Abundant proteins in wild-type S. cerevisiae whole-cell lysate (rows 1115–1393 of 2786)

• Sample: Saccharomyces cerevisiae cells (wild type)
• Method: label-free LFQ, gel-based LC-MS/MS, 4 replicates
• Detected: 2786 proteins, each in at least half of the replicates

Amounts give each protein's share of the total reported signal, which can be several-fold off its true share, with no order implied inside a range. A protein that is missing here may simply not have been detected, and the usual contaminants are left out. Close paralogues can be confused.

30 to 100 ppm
• ABF1
• AFG2
• AGE2
• AIM6
• AIM7
• AKR1
• APL2
• APL4
• APL6
• ARC40
• ARH1
• ARO10
• ARP4
• ATP7
• BFR2
• BGL2
• BMS1
• BNA5
• BPL1
• BRE1
• BUD20
• CAB2
• CAF20
• CBF1
• CCA1
• CCR4
• CDC42
• CDC73
• CHD1
• CHO2
• CHS5
• CKI1
• CLC1
• CMK1
• CMK2
• CMP2
• COQ5
• COX6
• CPA1
• CYC8
• DAP2
• DBP10
• DBP3
• DDP1
• DDR48
• DID2
• DIP2
• DJP1
• DOG2/DOG1
• DPH2
• DPH6
• DTD1
• DUG2
• EAP1
• ECM14
• EFG1
• EFM1
• EFM5
• ELO3
• EMP70
• END3
• ENT3
• ERG2
• ERP2
• ERP4
• EXG1
• FAA3
• FDC1
• FMP52
• FOL1
• FUN30
• GCD1
• GDH2
• GEA2
• GET2
• GGC1
• GIM3
• GIN4
• GIS2
• GNT1
• GPT2
• GRX3
• GRX7
• GUT2
• HBS1
• HEH2
• HEL2
• HHO1
• HIS6
• HOS4
• HXT2
• IAH1
• INM1
• ISD11
• IST2
• IXR1
• KAP104
• KEL1
• KEX1
• KKQ8
• KRI1
• KTI12
• KTR3
• KTR4
• LCB1
• LSB1
• LSM4
• LSM7
• MAK5
• MAS1
• MCM3
• MCM4
• MDM38
• MED8
• MET10
• MET18
• MGM1
• MGM101
• MKT1
• MMS2
• MPP10
• MRPL22
• MRPL3
• MSS51
• MTR10
• NAB3
• NBR9
• NDI1
• NET1
• NIP7
• NMA111
• NNT1
• NOB1
• NOC3
• NOC4
• NOP10
• NOP15
• NOP9
• NOT3
• NOT5
• NSG1
• NTH1
• NUP157
• NUP192
• NUT1
• OSH6
• PAM16
• PAM17
• PAP1
• PBP1
• PBP4
• PBR1
• PBY1
• PDS5
• PET10
• PHO8
• PHO85
• PHO86
• PLP2
• PMC1
• PNP1
• POM152
• PRB1
• PRE4
• PRS2
• PSP2
• PTC7
• PUF4
• PYK2
• RAI1
• RCF2
• RCK2
• RCL1
• REP1
• RER1
• RFA2
• RFC2
• RFC4
• RFS1
• RHO3
• RIA1
• RIX1
• RIX7
• RKM4
• RNA14
• RNQ1
• ROT2
• RPB10
• RPL36A
• RQT4
• RRD2
• RRP43
• RRP7
• RSA4
• RSC3
• RSC4
• RSC9
• RSM23
• RSP5
• SAP155
• SBH2
• SCD6
• SCS7
• SED5
• SEH1
• SLX9
• SMC3
• SMD2
• SNF7
• SOL2
• SPA2
• SPT15
• SQT1
• SSF1/SSF2
• STE20
• STT3
• SVL3
• TAE1
• TAN1
• TCD2
• TDA10
• TED1
• TFG1
• TFG2
• TFS1
• TOP1
• TRM112
• TRM2
• TRM44
• TRM7
• TRM732
• TRX3
• TUB3
• TWF1
• TY1B-MR2
• TYR1
• TYW1
• UBA4
• UBP12
• UBP15
• UBR1
• UFD4
• UME1
• URB1
• URB2
• UTP13
• UTP18
• UTP21
• UTP25
• UTP4
• UTP7
• VAN1
• VMA3
• VPS45
• YAR1
• YBL055C
• YBR137W
• YDR061W
• YER134C
• YET3
• YGR111W
• YHI9
• YIM1
• YIR035C
• YJU3
• YKE2
• YLR118C
• YLR287C
• YME1
• YML079W
• YMR178W
• YMR31
• YPR127W
• YPR147C
• YPR172W
• YSA1
• YTA12
• YVH1
• ZTA1